**3-Ethylphenyl sulfate**

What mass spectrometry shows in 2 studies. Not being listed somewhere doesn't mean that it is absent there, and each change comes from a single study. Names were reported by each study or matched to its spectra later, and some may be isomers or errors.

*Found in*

blood plasma (Homo sapiens): 1 study
blood serum (Homo sapiens): 1 study
blood serum (Mus musculus): 1 study